Proteome of wild-type mouse tail tendon at ZT3 (rows 1–190 of 2288)

Tail tendons were dissected from wild-type mice at zeitgeber time 3, early in the light (rest) phase of the day, and their proteins were extracted with detergent and digested for label-free mass spectrometry. Tendon is a dense connective tissue built mainly of type I collagen fibrils laid down by resident fibroblasts, whose matrix production and turnover follow a circadian rhythm. These animals are the controls for a fibroblast-specific knockout of the membrane-anchored collagenase MT1-MMP (Mmp14).

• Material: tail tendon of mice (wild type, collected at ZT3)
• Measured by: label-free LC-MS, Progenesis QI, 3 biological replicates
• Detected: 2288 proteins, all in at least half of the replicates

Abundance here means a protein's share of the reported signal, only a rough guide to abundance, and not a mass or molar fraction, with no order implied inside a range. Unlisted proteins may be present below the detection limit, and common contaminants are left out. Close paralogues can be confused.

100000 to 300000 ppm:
Collagen alpha-1(I) chain (Col1a1) [P11087]; Collagen alpha-2(I) chain (Col1a2) [Q01149].

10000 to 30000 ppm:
Actin, cytoplasmic 1 (Actb) [P60710]; Protein Ahnak (Ahnak) [E9Q616]; Albumin (Alb) [P07724]; Collagen alpha-1(XII) chain (Col12a1) [Q60847]; Protein Col6a3 (Col6a3) [E9PWQ3]; Decorin (Dcn) [P28654]; Fibromodulin (Fmod) [P50608]; Vimentin (Vim) [P20152].

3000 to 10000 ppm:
Protein 2210010C04Rik (2210010C04Rik) [Q9CPN9]; Actin, aortic smooth muscle (Acta2) [P62737]; Adipocyte enhancer-binding protein 1 (Aebp1) [Q640N1]; Annexin A2 (Anxa2) [P07356]; Biglycan (Bgn) [P28653]; Collagen alpha-1(II) chain (Col2a1) [P28481]; Putative uncharacterized protein (Col3a1) [Q8BLW4]; Collagen alpha-1(VI) chain (Col6a1) [Q04857]; Collagen alpha-2(VI) chain (Col6a2) [Q02788]; Collectin-12 (Colec12) [Q8K4Q8]; Putative uncharacterized protein (Eef2) [Q3TWX1]; Fibrillin-1 (Fbn1) [Q61554]; Protein Fndc1 (Fndc1) [E9Q043]; Histone H2A (H2afj) [A0A0N4SV66]; Histone H4 (Hist2h4) [B2RTM0]; Keratocan (Kera) [O35367].
Phosphoglucomutase-1 (Pgm1) [Q9D0F9]; Prolargin (Prelp) [Q9JK53]; Periaxin (Prx) [Q6NVF7].

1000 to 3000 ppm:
Acetyl-CoA acetyltransferase, cytosolic (Acat2) [G3XA25]; Beta-actin-like protein 2 (Actbl2) [Q8BFZ3]; Poly(ADP-ribose) glycohydrolase ARH3 (Adprhl2) [ARHL2_MOUSE]; Cochlin (Coch) [Q62507]; Collagen alpha-1(V) chain (Col5a1) [O88207]; Cellular retinoic acid-binding protein 1 (Crabp1) [P62965]; Exportin-2 (Cse1l) [Q9ERK4]; Desmin (Des) [P31001]; DnaJ heat shock protein family (Hsp40) member C13 (Dnajc13) [G3X922]; Elongation factor 1-alpha 1 (Eef1a1) [P10126]; Eukaryotic translation initiation factor 5B (Eif5b) [Q05D44]; Ezrin (Ezr) [P26040]; Fibronectin (Fn1) [A0A087WR50]; Beta-galactosidase-1-like protein (Glb1l) [Q8VC60]; Histone H2AX (H2ax) [P27661]; Histone H2A.V (H2az2) [Q3THW5]; Histone H2B type 1-A (H2bc1) [P70696]; Histone H2B type 2-B (H2bc18) [Q64525]; Histone H3 (Hist1h3e) [A1L0U3]; Hemopexin (Hpx) [Q91X72]; Mitochondrial proton/calcium exchanger protein (Letm1) [Q9Z2I0]; Prelamin-A/C (Lmna) [P48678]; Microtubule-associated protein (Map4) [A0A0B4J1F2]; Myelin protein P0 (Mpz) [E9QK82]; Moesin (Msn) [P26041].
Myosin-2 (Myh2) [G3UW82]; Myosin-7B (Myh7b) [A2AQP0]; Myosin, heavy polypeptide 8, skeletal muscle, perinatal (Myh8) [B2RWW8]; Myosin-9 (Myh9) [Q8VDD5]; Myocilin (Myoc) [O70624]; Mimecan (Ogn) [Q62000]; Oxysterol-binding protein (Osbpl8) [A0A0R4J150]; Phosphatidylinositol 5-phosphate 4-kinase type-2 gamma (Pip4k2c) [Q91XU3]; Plectin 7 (Plec) [Q6S388]; Bifunctional polynucleotide phosphatase/kinase (Pnkp) [Q9JLV6]; Serine/threonine-protein phosphatase (Ppp1ca) [Q3TYF5]; Proteoglycan 4 (Prg4) [Q9JM99]; Histone H4 (Q61667); Globin domain-containing protein (Q8BPF4); Radixin (Rdx) [P26043]; 60S ribosomal protein L27 (Rpl27) [Q5BLJ9]; Alpha-1-antitrypsin 1-2 (Serpina1b) [P22599]; Serine (or cysteine) peptidase inhibitor, clade A, member 3K (Serpina3k) [A0A0R4J0I1]; Pigment epithelium-derived factor (Serpinf1) [P97298]; 4F2 cell-surface antigen heavy chain (Slc3a2) [A0A0U1RPL8]; Spectrin alpha chain, non-erythrocytic 1 (Sptan1) [A3KGU5]; Thrombospondin 4 (Thbs4) [B2RTL6]; Tenascin-X (Tnx) [O54796]; Protein Tnxb (Tnxb) [O35452]; Tubulin alpha-1A chain (Tuba1a) [P68369].
Tubulin alpha-1B chain (Tuba1b) [P05213]; Tubulin alpha-1C chain (Tuba1c) [P68373]; Tubulin alpha-4A chain (Tuba4a) [P68368]; Tubulin beta-2A chain (Tubb2a) [Q7TMM9]; Tubulin beta-2B chain (Tubb2b) [Q9CWF2]; Tubulin beta-3 chain (Tubb3) [Q9ERD7]; Tubulin beta-4A chain (Tubb4a) [Q9D6F9]; Tubulin beta-4B chain (Tubb4b) [P68372]; Tubulin beta-5 chain (Tubb5) [P99024].

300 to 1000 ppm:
Target of Nesh-SH3 variant 4 (Abi3bp) [Q59IW7]; Protein Ahnak2 (Ahnak2) [F7DBB3]; Alpha-2-HS-glycoprotein (Ahsg) [P29699]; Aldehyde dehydrogenase, mitochondrial (Aldh2) [P47738]; Fructose-bisphosphate aldolase A (Aldoa) [P05064]; Apolipoprotein A-I (Apoa1) [Q00623]; Apolipoprotein B-100 (Apob) [E9Q1Y3]; Histone-lysine N-methyltransferase ASH1L (Ash1l) [Q99MY8]; Asporin (Aspn) [Q99MQ4]; ATP synthase F(1) complex subunit alpha, mitochondrial (Atp5f1a) [Q03265]; ATP synthase F(1) complex catalytic subunit beta, mitochondrial (Atp5f1b) [P56480]; Carbonic anhydrase 3 (Ca3) [P16015]; Calcium/calmodulin-dependent protein kinase type II subunit alpha (Camk2a) [P11798]; Calcium/calmodulin-dependent protein kinase type II subunit delta (Camk2d) [A0A0G2JGS4]; Complement factor B (Cfb) [H3BK95]; Complement factor D (Cfd) [P03953]; Chondroadherin-like protein (Chadl) [E9Q7T7]; Cartilage intermediate layer protein 2 (Cilp2) [D3Z7H8]; CB1 cannabinoid receptor-interacting protein 1 (Cnrip1) [Q5M8N0]; Collagen alpha-2(XI) chain (Col11a2) [Q64739]; Collagen alpha-1(XIV) chain (Col14a1) [Q80X19]; Protein Col4a5 (Col4a5) [F7CK55]; Cartilage oligomeric matrix protein (Comp) [Q9R0G6].
Coatomer subunit alpha (Copa) [Q8CIE6]; Cartilage-associated protein (Crtap) [Q9CYD3]; Cathepsin D (Ctsd) [P18242]; Protein Dnah11 (Dnah11) [E9Q7N9]; Dihydropyrimidinase-related protein 2 (Dpysl2) [O08553]; Cytoplasmic dynein 1 heavy chain 1 (Dync1h1) [Q9JHU4]; Eukaryotic translation initiation factor 3 subunit C (Eif3c) [Q8R1B4]; Alpha-enolase (Eno1) [P17182]; Envoplakin (Evpl) [Q9D952]; Fibrillin-2 (Fbn2) [Q61555]; Protein flightless-1 homolog (Flii) [Q9JJ28]; Filamin, alpha (Flna) [B7FAV1]; Glyceraldehyde-3-phosphate dehydrogenase (Gapdh) [A0A0A0MQF6]; Putative uncharacterized protein (Gdi2) [Q3TIY6]; Glutamate dehydrogenase 1, mitochondrial (Glud1) [P26443]; Protein Gm20425 (Gm20425) [E9Q035]; Gelsolin, isoform CRA_c (Gsn) [Q6PAC1]; Histone H1.2 (H1-2) [P15864]; Histone H1.4 (H1-4) [P43274]; Histone H1.5 (H1-5) [P43276]; Histone H1.0 (H1f0) [Q3U4Y0]; H15 domain-containing protein (Hist1h1d) [Q3U292]; Putative uncharacterized protein (Hspa8) [Q3TRH3].
Basement membrane-specific heparan sulfate proteoglycan core protein (Hspg2) [E9PZ16]; Cation-independent mannose-6-phosphate receptor (Igf2r) [Q07113]; Alpha-internexin (Ina) [P46660]; MKIAA0051 protein (Iqgap1) [Q6ZQK2]; Inter-alpha-trypsin inhibitor heavy chain H1 (Itih1) [Q61702]; Histone-lysine N-methyltransferase 2A (Kmt2a) [D3Z5H5]; Laminin subunit alpha-2 (Lama2) [Q60675]; LIM and SH3 domain protein 1 (Lasp1) [Q61792]; LIM and senescent cell antigen-like-containing domain protein 1 (Lims1) [E9QP62]; Lumican (Lum) [P51885]; Mitogen-activated protein kinase kinase kinase kinase 5 (Map4k5) [Q8BPM2]; Protein Myh13 (Myh13) [B1AR69]; Myosin-3 (Myh3) [P13541]; Myosin-4 (Myh4) [Q5SX39]; Myosin-7 (Myh7) [Q91Z83]; Protein Neb (Neb) [E9Q1W3]; E3 ubiquitin-protein ligase NEDD4-like (Nedd4l) [Q8CFI0]; Neurofilament heavy polypeptide (Nefh) [P19246]; Neurofilament light polypeptide (Nefl) [P08551]; Neurofilament medium polypeptide (Nefm) [P08553]; NLR family member X1 (Nlrx1) [Q3TL44]; Protein disulfide-isomerase (P4hb) [P09103]; Procollagen C-endopeptidase enhancer 1 (Pcolce) [Q61398].
Pyruvate kinase PKM (Pkm) [P52480]; Periostin (Postn) [Q62009]; Peptidyl-prolyl cis-trans isomerase A (Ppia) [P17742]; Protein phosphatase 1 regulatory subunit 7 (Ppp1r7) [Q3UM45]; PRA1 family protein 2 (Praf2) [Q9JIG8]; Peroxiredoxin-1 (Prdx1) [P35700]; Peripherin (Prph) [G3X981]; Putative uncharacterized protein (Psmc3) [Q3THI5]; Putative uncharacterized protein (Rab1b) [Q3V3C2]; Dolichyl-diphosphooligosaccharide--protein glycosyltransferase subunit 1 (Rpn1) [Q91YQ5]; Small ribosomal subunit protein uS4 (Rps9) [Q6ZWN5]; Ribosome-binding protein 1 (Rrbp1) [A2AVJ7]; Protein S100-A10 (S100a10) [Q3TC45]; Protein S100-A4 (S100a4) [A0A0G2JGD2]; Scaper protein (Scaper) [B2RXS3]; Alpha-1-antitrypsin 1-1 (Serpina1a) [P07758]; Alpha-1-antitrypsin 1-4 (Serpina1d) [Q00897]; Serpina3g protein (Serpina3g) [Q4V9W0]; 14-3-3 protein sigma (Sfn) [O70456]; Delta-sarcoglycan (Sgcd) [A2ACH6]; SKI family transcriptional corepressor 1 (Skor1) [Q8BX46]; SNARE-associated protein Snapin (Snapin) [Q9Z266]; Spectrin beta chain, non-erythrocytic 1 (Sptbn1) [Q62261].
Protein Sptbn2 (Sptbn2) [Q68FG2]; StAR-related lipid transfer protein 9 (Stard9) [Q80TF6]; Stress-induced-phosphoprotein 1 (Stip1) [Q60864]; Transforming growth factor, beta induced (Tgfbi) [A1L353]; MKIAA1027 protein (Tln1) [Q80TM2]; Tubulin alpha-8 chain (Tuba8) [Q9JJZ2]; Tubulin beta-6 chain (Tubb6) [Q922F4]; Cytoskeletal protein (Utrn) [O08614]; Putative uncharacterized protein (Vps45) [Q3THX4]; Zinc finger MYM-type protein 4 (Zmym4) [A2A791].

Collagen alpha-1(I) and alpha-2(I) chains dominate, followed by collagen VI and XII and the small leucine-rich proteoglycans decorin, fibromodulin, biglycan, keratocan and prolargin, as expected for tendon matrix. Albumin is also prominent, reflecting blood taken with the tail tendons. Collagen alpha-1(II), a cartilage collagen, also ranks highly.